## Macaca fascicularis SLC8A2 Solute carrier family 8 member A2 [A0A2K5TRZ4]

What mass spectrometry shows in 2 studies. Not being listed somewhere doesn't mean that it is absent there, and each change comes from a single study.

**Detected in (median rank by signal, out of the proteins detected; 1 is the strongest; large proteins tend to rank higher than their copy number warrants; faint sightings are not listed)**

• cerebral cortex	rank 300 of 5300 (1 study)
• spinal cord	rank 1700 of 5200 (1 study)

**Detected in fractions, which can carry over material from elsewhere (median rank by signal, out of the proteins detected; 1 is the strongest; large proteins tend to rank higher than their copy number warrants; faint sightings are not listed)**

• cerebral cortex, synaptosomes	rank 360 of 7900 (1 study)